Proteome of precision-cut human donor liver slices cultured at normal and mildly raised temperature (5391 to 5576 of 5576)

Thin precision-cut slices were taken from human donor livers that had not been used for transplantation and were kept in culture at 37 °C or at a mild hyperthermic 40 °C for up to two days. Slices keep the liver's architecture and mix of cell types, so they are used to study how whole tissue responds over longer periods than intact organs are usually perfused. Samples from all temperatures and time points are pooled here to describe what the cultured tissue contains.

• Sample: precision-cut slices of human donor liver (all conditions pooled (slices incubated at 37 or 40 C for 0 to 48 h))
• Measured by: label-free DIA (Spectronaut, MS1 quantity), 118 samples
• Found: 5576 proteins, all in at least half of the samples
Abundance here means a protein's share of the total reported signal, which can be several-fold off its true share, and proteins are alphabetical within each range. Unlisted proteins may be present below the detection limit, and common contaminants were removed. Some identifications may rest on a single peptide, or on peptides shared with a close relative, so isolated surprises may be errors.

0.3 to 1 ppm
gene	description
ABL1	Tyrosine-protein kinase ABL1
ACCS	1-aminocyclopropane-1-carboxylate synthase-like protein 1
ADGRL4	Adhesion G protein-coupled receptor L4
ALK	ALK tyrosine kinase receptor
ANXA2P2	Putative annexin A2-like protein
ARFIP2	Arfaptin-2
ARHGEF11	Rho guanine nucleotide exchange factor 11
ARRB2	Beta-arrestin-2
ASTN1	Astrotactin-1
ATF3	Cyclic AMP-dependent transcription factor ATF-3
ATG2B	Autophagy-related protein 2 homolog B
ATP10D	Phospholipid-transporting ATPase VD
BBS1	BBSome complex member BBS1
BRMS1	Breast cancer metastasis-suppressor 1
BUB1	Mitotic checkpoint serine/threonine-protein kinase BUB1
C11orf96	Uncharacterized protein C11orf96
C1GALT1C1	C1GALT1-specific chaperone 1
C1orf50	Uncharacterized protein C1orf50
CDK5RAP2	CDK5 regulatory subunit-associated protein 2
CEBPD	CCAAT/enhancer-binding protein delta
CENPC	Centromere protein C
CFP	Properdin
CHPF	Chondroitin sulfate synthase 2
CHST7	Carbohydrate sulfotransferase 7
CMTM8	CKLF-like MARVEL transmembrane domain-containing protein 8
CNOT2	CCR4-NOT transcription complex subunit 2
COL25A1	Collagen alpha-1(XXV) chain
CREBBP	CREB-binding protein
CWC22	Pre-mRNA-splicing factor CWC22 homolog
DCP1B	mRNA-decapping enzyme 1B
DDX19B	ATP-dependent RNA helicase DDX19B
DDX51	ATP-dependent RNA helicase DDX51
DHFR	Dihydrofolate reductase
DHRS11	Dehydrogenase/reductase SDR family member 11
DIS3L2	DIS3-like exonuclease 2
DNAJB14	DnaJ homolog subfamily B member 14
DOCK5	Dedicator of cytokinesis protein 5
DOCK8	Dedicator of cytokinesis protein 8
DOK3	Docking protein 3
DUS2	tRNA-dihydrouridine(20) synthase [NAD(P)+]-like
EFNB1	Ephrin-B1
ERG	Transcriptional regulator ERG
ESPN	Espin
FBXO15	F-box only protein 15
FBXO4	F-box only protein 4
FBXO45	F-box/SPRY domain-containing protein 1
FGD1	FYVE, RhoGEF and PH domain-containing protein 1
GAREM1	GRB2-associated and regulator of MAPK protein 1
GATAD2B	Transcriptional repressor p66-beta
GOLM1	Golgi membrane protein 1
GPR180	Integral membrane protein GPR180
GRB10	Growth factor receptor-bound protein 10
GSTCD	Glutathione S-transferase C-terminal domain-containing protein
GTPBP3	5-taurinomethyluridine-[tRNA] synthase subunit GTPB3, mitochondrial
GUF1	Translation factor GUF1, mitochondrial
HMGN1	Non-histone chromosomal protein HMG-14
HMGN5	High mobility group nucleosome-binding domain-containing protein 5
IFRD2	Interferon-related developmental regulator 2
IFT140	Intraflagellar transport protein 140 homolog
INSIG2	Insulin-induced gene 2 protein
ITPKB/ITPKC	Inositol-trisphosphate 3-kinase B
JMJD1C	Probable JmjC domain-containing histone demethylation protein 2C
KIF25-AS1	Putative uncharacterized protein KIF25-AS1
MAP1B	Microtubule-associated protein 1B
MAP2K5	Dual specificity mitogen-activated protein kinase kinase 5
MFSD6	Major facilitator superfamily domain-containing protein 6
MOB2	MOB kinase activator 2
MRGPRF	Mas-related G-protein coupled receptor member F
MTERF3	Transcription termination factor 3, mitochondrial
MYO1G	Unconventional myosin-Ig
NAA60	N-alpha-acetyltransferase 60
NBN	Nibrin
NDRG3	Protein NDRG3
NECAB2	N-terminal EF-hand calcium-binding protein 2
NFX1	Transcriptional repressor NF-X1
NR2F1/NR2F2	COUP transcription factor 1
NR3C1	Glucocorticoid receptor
NTN4	Netrin-4
NUDT18	8-oxo-dGDP phosphatase NUDT18
OLFML3	Olfactomedin-like protein 3
OR2A12	Olfactory receptor 2A12
PALD1	Paladin
PCDH12	Protocadherin-12
PDE4D	3',5'-cyclic-AMP phosphodiesterase 4D
PGAM2	Phosphoglycerate mutase 2
PIERCE2	Piercer of microtubule wall 2 protein
PIGN	GPI ethanolamine phosphate transferase 1
PIK3C2G	Phosphatidylinositol 3-kinase C2 domain-containing subunit gamma
PITPNC1	Cytoplasmic phosphatidylinositol transfer protein 1
PITPNM1	Membrane-associated phosphatidylinositol transfer protein 1
POLD1	DNA polymerase delta catalytic subunit
POLE3	DNA polymerase epsilon subunit 3
POTEI	POTE ankyrin domain family member I
PTCD1	Pentatricopeptide repeat-containing protein 1, mitochondrial
PYCR1	Pyrroline-5-carboxylate reductase 1, mitochondrial
RBM33	RNA-binding protein 33
RNF167	E3 ubiquitin-protein ligase RNF167
RNF168	E3 ubiquitin-protein ligase RNF168
RPS6KB2	Ribosomal protein S6 kinase beta-2
S1PR2	Sphingosine 1-phosphate receptor 2
SAGE2P	Putative SAGE1-like protein
SCARF1	Scavenger receptor class F member 1
SDC2	Syndecan-2
SEMA4C	Semaphorin-4C
SLC13A3	Na(+)/dicarboxylate cotransporter 3
SLC36A1	Proton-coupled amino acid transporter 1
SLC4A7	Sodium bicarbonate cotransporter 3
SLC5A4	Probable glucose sensor protein SLC5A4
SLCO5A1	Solute carrier organic anion transporter family member 5A1
SLPI	Antileukoproteinase
SNX14	Sorting nexin-14
SPIN4	Spindlin-4
SRGAP2/SRGAP2C	SLIT-ROBO Rho GTPase-activating protein 2
STK16	Serine/threonine-protein kinase 16
STX3	Syntaxin-3
SYDE2	Rho GTPase-activating protein SYDE2
SYF2	Pre-mRNA-splicing factor SYF2
TAF1	Transcription initiation factor TFIID subunit 1
TAOK1	Serine/threonine-protein kinase TAO1
TASOR	Protein TASOR
TCAIM	T-cell activation inhibitor, mitochondrial
TCEAL4	Transcription elongation factor A protein-like 4
TCN2	Transcobalamin-2
TFPI2	Tissue factor pathway inhibitor 2
THADA	tRNA (32-2'-O)-methyltransferase regulator THADA
THBS2	Thrombospondin-2
TMCC3	Transmembrane and coiled-coil domain protein 3
TSC1	Hamartin
TSPAN31	Tetraspanin-31
TUBAL3	Tubulin alpha chain-like 3
TUBE1	Tubulin epsilon chain
TYSND1	Peroxisomal leader peptide-processing protease
URGCP	Up-regulator of cell proliferation
UTP18	U3 small nucleolar RNA-associated protein 18 homolog
VAV1	Proto-oncogene vav
WDFY3	WD repeat and FYVE domain-containing protein 3
WDFY4	WD repeat- and FYVE domain-containing protein 4
WSCD1	Sialate:O-sulfotransferase 1
ZC3H7A	Zinc finger CCCH domain-containing protein 7A
ZFP91	E3 ubiquitin-protein ligase ZFP91
ZFYVE27	Protrudin
ZMYND11	Zinc finger MYND domain-containing protein 11
ZNF787	Zinc finger protein 787

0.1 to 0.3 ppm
gene	protein
AIDA	Axin interactor, dorsalization-associated protein
ANKS1B	Ankyrin repeat and sterile alpha motif domain-containing protein 1B
ARL6IP4	ADP-ribosylation factor-like protein 6-interacting protein 4
CCDC102B	Coiled-coil domain-containing protein 102B
CHD6	Chromodomain-helicase-DNA-binding protein 6
CLVS2	Clavesin-2
CNOT8	CCR4-NOT transcription complex subunit 8
COA4	Cytochrome c oxidase assembly factor 4 homolog, mitochondrial
CPTP	Ceramide-1-phosphate transfer protein
DNAH2	Dynein axonemal heavy chain 2
DNAJB6	DnaJ homolog subfamily B member 6
DNAJC12	DnaJ homolog subfamily C member 12
EOGT	EGF domain-specific O-linked N-acetylglucosamine transferase
EPHA4	Ephrin type-A receptor 4
FAM120B	Constitutive coactivator of peroxisome proliferator-activated receptor gamma
FOXP2	Forkhead box protein P2
FST	Follistatin
HECW2	E3 ubiquitin-protein ligase HECW2
IER2	Immediate early response gene 2 protein
LARP4B	La-related protein 4B
MYO5C	Unconventional myosin-Vc
NFATC2IP	NFATC2-interacting protein
OR52M1	Olfactory receptor 52M1
PDE4DIP	Myomegalin
PIKFYVE	1-phosphatidylinositol 3-phosphate 5-kinase
PPIAL4E/PPIAL4D/PPIAL4F	Peptidyl-prolyl cis-trans isomerase A-like 4E
RASAL2	Ras GTPase-activating protein nGAP
SLC2A10	Solute carrier family 2, facilitated glucose transporter member 10
STK11	Serine/threonine-protein kinase STK11
SYTL4	Synaptotagmin-like protein 4
TDRD1	Tudor domain-containing protein 1
TGS1	Trimethylguanosine synthase
TM4SF4	Transmembrane 4 L6 family member 4
TM4SF5	Transmembrane 4 L6 family member 5
VCAM1	Vascular cell adhesion protein 1
WDR18	WD repeat-containing protein 18
WDR86	WD repeat-containing protein 86

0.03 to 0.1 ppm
symbol	protein_name
DDX28	Probable ATP-dependent RNA helicase DDX28
DHX35	Probable ATP-dependent RNA helicase DHX35
FGL2	Fibroleukin
JADE1	Protein Jade-1
RLBP1	Retinaldehyde-binding protein 1

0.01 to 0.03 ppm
gene	description
ZEB2/ZEB1	Zinc finger E-box-binding homeobox 2